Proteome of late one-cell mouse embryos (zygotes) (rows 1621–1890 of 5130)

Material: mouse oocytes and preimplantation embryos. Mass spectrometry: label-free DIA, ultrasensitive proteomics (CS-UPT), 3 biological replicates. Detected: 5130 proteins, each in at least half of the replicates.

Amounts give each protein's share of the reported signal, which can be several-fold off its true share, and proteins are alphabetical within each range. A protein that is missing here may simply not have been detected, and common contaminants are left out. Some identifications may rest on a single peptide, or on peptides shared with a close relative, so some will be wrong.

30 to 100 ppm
  Abhd10 Palmitoyl-protein thioesterase ABHD10, mitochondrial
  Acat2 Acetyl-CoA acetyltransferase, cytosolic
  Acot9 Acyl-coenzyme A thioesterase 9, mitochondrial
  Add1 Alpha-adducin
  Adgrg1 Adhesion G-protein coupled receptor G1
  Afg3l1 Mitochondrial inner membrane m-AAA protease component AFG3L1
  Agps Alkyldihydroxyacetonephosphate synthase, peroxisomal
  Akirin2 Akirin-2
  Akr1b8 Aldose reductase-related protein 2
  Akt1 RAC-alpha serine/threonine-protein kinase
  Alad Delta-aminolevulinic acid dehydratase
  Alkbh5 RNA demethylase ALKBH5
  Angel2 Protein angel homolog 2
  Ankrd44 Serine/threonine-protein phosphatase 6 regulatory ankyrin repeat subunit B
  Arfip1 Arfaptin-1
  Arhgap28 Rho GTPase-activating protein 28
  Arl8a ADP-ribosylation factor-like protein 8A
  Arpp19 cAMP-regulated phosphoprotein 19
  Atp13a1 Endoplasmic reticulum transmembrane helix translocase
  Atp5f1e ATP synthase F(1) complex subunit epsilon, mitochondrial
  Atp5mg ATP synthase F(0) complex subunit g, mitochondrial
  Atp6ap1 V-type proton ATPase subunit S1
  Aven Cell death regulator Aven
  Blmh Bleomycin hydrolase
  Blvra Biliverdin reductase A
  Bnip1 Vesicle transport protein SEC20
  Calcoco1 Calcium-binding and coiled-coil domain-containing protein 1
  Cap1 Adenylyl cyclase-associated protein 1
  Cbr4 3-oxoacyl-[acyl-carrier-protein] reductase
  Cbx1 Chromobox protein homolog 1
  Cdipt CDP-diacylglycerol--inositol 3-phosphatidyltransferase
  Cers2 Ceramide synthase 2
  Cfap97 Cilia- and flagella-associated protein 97
  Cherp Calcium homeostasis endoplasmic reticulum protein
  Chm Rab proteins geranylgeranyltransferase component A 1
  Chmp1a Charged multivesicular body protein 1a
  Cmtr1 Cap-specific mRNA (nucleoside-2'-O-)-methyltransferase 1
  Cmtr2 Cap-specific mRNA (nucleoside-2'-O-)-methyltransferase 2
  Cnot10 CCR4-NOT transcription complex subunit 10
  Cnot9 CCR4-NOT transcription complex subunit 9
  Cnpy4 Protein canopy homolog 4
  Cog1 Conserved oligomeric Golgi complex subunit 1
  Cog5 Conserved oligomeric Golgi complex subunit 5
  Cpne1 Copine-1
  Crip2 Cysteine-rich protein 2
  Csnk2a2 Casein kinase II subunit alpha'
  Cttnbp2nl CTTNBP2 N-terminal-like protein
  Cyth2 Cytohesin-2
  Dcxr L-xylulose reductase
  Ddx17 Probable ATP-dependent RNA helicase DDX17
  Dek Protein DEK
  Denr Density-regulated protein
  Derl1 Derlin-1
  Dnajc11 DnaJ homolog subfamily C member 11
  Dnmt3l DNA (cytosine-5)-methyltransferase 3-like
  Drg1 Developmentally-regulated GTP-binding protein 1
  Drg2 Developmentally-regulated GTP-binding protein 2
  Eef1akmt1 EEF1A lysine methyltransferase 1
  Egln1 Egl nine homolog 1
  Ehd3 EH domain-containing protein 3
  Eif3b Eukaryotic translation initiation factor 3 subunit B
  Eif3h Eukaryotic translation initiation factor 3 subunit H
  Epb41l5 Band 4.1-like protein 5
  Eps8 Epidermal growth factor receptor kinase substrate 8
  Erlec1 Endoplasmic reticulum lectin 1
  Erlin1 Erlin-1
  Erlin2 Erlin-2
  Ermp1 Endoplasmic reticulum metallopeptidase 1
  Esyt2 Extended synaptotagmin-2
  Faah Fatty-acid amide hydrolase 1
  Faf1 FAS-associated factor 1
  Fam114a2 Protein FAM114A2
  Fbp2 Fructose-1,6-bisphosphatase isozyme 2
  Fbxo30 F-box only protein 30
  Fcho2 F-BAR domain only protein 2
  Fdxr NADPH:adrenodoxin oxidoreductase, mitochondrial
  Fhad1 Forkhead-associated domain-containing protein 1
  Flna Filamin-A
  Fnbp1l Formin-binding protein 1-like
  Fpgs Folylpolyglutamate synthase, mitochondrial
  Galnt12 Polypeptide N-acetylgalactosaminyltransferase 12
  Galnt2 Polypeptide N-acetylgalactosaminyltransferase 2
  Gatad2b Transcriptional repressor p66-beta
  Gcat 2-amino-3-ketobutyrate coenzyme A ligase, mitochondrial
  Gcn1 Stalled ribosome sensor GCN1
  Gcnt4 Beta-1,3-galactosyl-O-glycosyl-glycoprotein beta-1,6-N-acetylglucosaminyltransferase 4
  Gemin5 Gem-associated protein 5
  Gnas Guanine nucleotide-binding protein G(s) subunit alpha isoforms short
  Gorasp2 Golgi reassembly-stacking protein 2
  Gpcpd1 Glycerophosphocholine phosphodiesterase GPCPD1
  Gss Glutathione synthetase
  H3-5/H3-3a Histone H3.3C
  Hddc2 5'-deoxynucleotidase HDDC2
  Hectd3 E3 ubiquitin-protein ligase HECTD3
  Hid1 Protein HID1
  Hint3 Adenosine 5'-monophosphoramidase HINT3
  Hnrnpab Heterogeneous nuclear ribonucleoprotein A/B
  Hpf1 Histone PARylation factor 1
  Hras GTPase HRas
  Ide Insulin-degrading enzyme
  Ier3ip1 Immediate early response 3-interacting protein 1
  Igf2r Cation-independent mannose-6-phosphate receptor
  Igsf8 Immunoglobulin superfamily member 8
  Inpp5k Inositol polyphosphate 5-phosphatase K
  Ipo9 Importin-9
  Itgav Integrin alpha-V
  Jup Junction plakoglobin
  Lhfpl2 LHFPL tetraspan subfamily member 2 protein
  Lrpprc Leucine-rich PPR motif-containing protein, mitochondrial
  Lsm2 U6 snRNA-associated Sm-like protein LSm2
  Lsr Lipolysis-stimulated lipoprotein receptor
  Lztfl1 Leucine zipper transcription factor-like protein 1
  Macir Macrophage immunometabolism regulator
  Magi1 Membrane-associated guanylate kinase, WW and PDZ domain-containing protein 1
  Map4k5 Mitogen-activated protein kinase kinase kinase kinase 5
  Mapk9 Mitogen-activated protein kinase 9
  Mars1 Methionine--tRNA ligase, cytoplasmic
  Mcmbp Mini-chromosome maintenance complex-binding protein
  Me1 NADP-dependent malic enzyme
  Men1 Menin
  Mff Mitochondrial fission factor
  Mfn1 Mitofusin-1
  Mgst3 Glutathione S-transferase 3, mitochondrial
  Mia2 Melanoma inhibitory activity protein 2
  Mindy3 Ubiquitin carboxyl-terminal hydrolase MINDY-3
  Mphosph6 M-phase phosphoprotein 6
  Myef2 Myelin expression factor 2
  Naa16 N-alpha-acetyltransferase 16, NatA auxiliary subunit
  Nab2 NGFI-A-binding protein 2
  Nae1 NEDD8-activating enzyme E1 regulatory subunit
  Nampt Nicotinamide phosphoribosyltransferase
  Natd1 Protein NATD1
  Ndfip2 NEDD4 family-interacting protein 2
  Ndrg4 Protein NDRG4
  Ndufa10 NADH dehydrogenase [ubiquinone] 1 alpha subcomplex subunit 10, mitochondrial
  Ndufa8 NADH dehydrogenase [ubiquinone] 1 alpha subcomplex subunit 8
  Ndufa9 NADH dehydrogenase [ubiquinone] 1 alpha subcomplex subunit 9, mitochondrial
  Ndufb8 NADH dehydrogenase [ubiquinone] 1 beta subcomplex subunit 8, mitochondrial
  Ndufc2 NADH dehydrogenase [ubiquinone] 1 subunit C2
  Ndufs3 NADH dehydrogenase [ubiquinone] iron-sulfur protein 3, mitochondrial
  Necap1 Adaptin ear-binding coat-associated protein 1
  Nek3 Serine/threonine-protein kinase Nek3
  Nsmce3 Non-structural maintenance of chromosomes element 3 homolog
  Numa1 Nuclear mitotic apparatus protein 1
  Nup35 Nucleoporin NUP35
  Oat Ornithine aminotransferase, mitochondrial
  Oaz3 Ornithine decarboxylase antizyme 3
  Pak1 Serine/threonine-protein kinase PAK 1
  Pan2 PAN2-PAN3 deadenylation complex catalytic subunit Pan2
  Parp4 Protein mono-ADP-ribosyltransferase PARP4
  Pdpr Pyruvate dehydrogenase phosphatase regulatory subunit, mitochondrial
  Pex11b Peroxisomal membrane protein 11B
  Pex6 Peroxisomal ATPase PEX6
  Pfkm ATP-dependent 6-phosphofructokinase, muscle type
  Phex Phosphate-regulating neutral endopeptidase PHEX
  Pi4k2a Phosphatidylinositol 4-kinase type 2-alpha
  Pikfyve 1-phosphatidylinositol 3-phosphate 5-kinase
  Pin4 Peptidyl-prolyl cis-trans isomerase NIMA-interacting 4
  Plxna1 Plexin-A1
  Ppih Peptidyl-prolyl cis-trans isomerase H
  Ppm1f Protein phosphatase 1F
  Ppm1h Protein phosphatase 1H
  Ppp1cb Serine/threonine-protein phosphatase PP1-beta catalytic subunit
  Ppp1r10 Serine/threonine-protein phosphatase 1 regulatory subunit 10
  Ppp2cb Serine/threonine-protein phosphatase 2A catalytic subunit beta isoform
  Ppp2r5c Serine/threonine-protein phosphatase 2A 56 kDa regulatory subunit gamma isoform
  Ppp6r1 Serine/threonine-protein phosphatase 6 regulatory subunit 1
  Prc1 Protein regulator of cytokinesis 1
  Prdx6 Peroxiredoxin-6
  Prkaca cAMP-dependent protein kinase catalytic subunit alpha
  Prpf8 Pre-mRNA-processing-splicing factor 8
  Psmc3 26S proteasome regulatory subunit 6A
  Psmd7 26S proteasome non-ATPase regulatory subunit 7
  Pter N-acetyltaurine hydrolase
  Ptpn21 Tyrosine-protein phosphatase non-receptor type 21
  Pttg1ip Pituitary tumor-transforming gene 1 protein-interacting protein
  Pygb Glycogen phosphorylase, brain form
  Q91V76 Ester hydrolase C11orf54 homolog
  Rab12 Ras-related protein Rab-12
  Rab27a Ras-related protein Rab-27A
  Rab4b Ras-related protein Rab-4B
  Ranbp9 Ran-binding protein 9
  Rangap1 Ran GTPase-activating protein 1
  Rap1b Ras-related protein Rap-1b
  Rasa2 Ras GTPase-activating protein 2
  Rchy1 RING finger and CHY zinc finger domain-containing protein 1
  Rictor Rapamycin-insensitive companion of mTOR
  Rimklb Beta-citrylglutamate synthase B
  Rnf126 E3 ubiquitin-protein ligase RNF126
  Rnf181 E3 ubiquitin-protein ligase RNF181
  Rnf2 E3 ubiquitin-protein ligase RING2
  Rnf25 E3 ubiquitin-protein ligase RNF25
  Romo1 Reactive oxygen species modulator 1
  Rpa2 Replication protein A 32 kDa subunit
  Rpap3 RNA polymerase II-associated protein 3
  Rpl37 Large ribosomal subunit protein eL37
  Rplp1 Large ribosomal subunit protein P1
  Rplp2 Large ribosomal subunit protein P2
  Rps28 Small ribosomal subunit protein eS28
  Rrm1 Ribonucleoside-diphosphate reductase large subunit
  Safb Scaffold attachment factor B1
  Sall4 Sal-like protein 4
  Saraf Store-operated calcium entry-associated regulatory factor
  Scamp5 Secretory carrier-associated membrane protein 5
  Sdcbp Syntenin-1
  Sephs2 Selenide, water dikinase 2
  Septin11 Septin-11
  Septin2 Septin-2
  Sf3a1 Splicing factor 3A subunit 1
  Sf3b3 Splicing factor 3B subunit 3
  Sh3glb1 Endophilin-B1
  Siah2 E3 ubiquitin-protein ligase SIAH2
  Sil1 Nucleotide exchange factor SIL1
  Skic8 Superkiller complex protein 8
  Slc25a20 Mitochondrial carnitine/acylcarnitine carrier protein
  Slc25a35 Solute carrier family 25 member 35
  Slco3a1 Solute carrier organic anion transporter family member 3A1
  Smarca5 SWI/SNF-related matrix-associated actin-dependent regulator of chromatin subfamily A member 5
  Smarce1 SWI/SNF-related matrix-associated actin-dependent regulator of chromatin subfamily E member 1
  Snrnp200 U5 small nuclear ribonucleoprotein 200 kDa helicase
  Spag9 C-Jun-amino-terminal kinase-interacting protein 4
  Srprb Signal recognition particle receptor subunit beta
  Srsf9 Serine/arginine-rich splicing factor 9
  Stk38l Serine/threonine-protein kinase 38-like
  Stmn1 Stathmin
  Stom Stomatin
  Stx16 Syntaxin-16
  Stxbp2 Syntaxin-binding protein 2
  Tdp1 Tyrosyl-DNA phosphodiesterase 1
  Tet3 Methylcytosine dioxygenase TET3
  Tfb1m Dimethyladenosine transferase 1, mitochondrial
  Tfrc Transferrin receptor protein 1
  Thumpd1 THUMP domain-containing protein 1
  Tm9sf4 Transmembrane 9 superfamily member 4
  Tmem109 Voltage-gated monoatomic cation channel TMEM109
  Tmem126a Transmembrane protein 126A
  Tmem209 Transmembrane protein 209
  Tmem30a Cell cycle control protein 50A
  Tmem41b Transmembrane protein 41B
  Tmem43 Transmembrane protein 43
  Tmem9 Proton-transporting V-type ATPase complex assembly regulator TMEM9
  Tnfaip8 Tumor necrosis factor alpha-induced protein 8
  Tpr Nucleoprotein TPR
  Ttc39a Tetratricopeptide repeat protein 39A
  Tulp3 Tubby-related protein 3
  Ubac1 Ubiquitin-associated domain-containing protein 1
  Ube2d2 Ubiquitin-conjugating enzyme E2 D2
  Ube3a Ubiquitin-protein ligase E3A
  Ube4b Ubiquitin conjugation factor E4 B
  Ubl7 Ubiquitin-like protein 7
  Ublcp1 Ubiquitin-like domain-containing CTD phosphatase 1
  Ubqln1 Ubiquilin-1
  Ubr3 E3 ubiquitin-protein ligase UBR3
  Uchl5 Ubiquitin carboxyl-terminal hydrolase isozyme L5
  Upf2 Regulator of nonsense transcripts 2
  Usp28 Ubiquitin carboxyl-terminal hydrolase 28
  Uxs1 UDP-glucuronic acid decarboxylase 1
  Vdac1 Non-selective voltage-gated ion channel VDAC1
  Vkorc1 Vitamin K epoxide reductase complex subunit 1
  Wbp2 WW domain-binding protein 2
  Wdr37 WD repeat-containing protein 37
  Whamm WASP homolog-associated protein with actin, membranes and microtubules
  Yars1 Tyrosine--tRNA ligase, cytoplasmic
  Yars2 Tyrosine--tRNA ligase, mitochondrial
  Yipf4 Protein YIPF4
  Yipf6 Protein YIPF6
  Zbtb11 Zinc finger and BTB domain-containing protein 11
  Zfyve19 Abscission/NoCut checkpoint regulator
  Znf513 Zinc finger protein 513
  Znf771 Zinc finger protein 771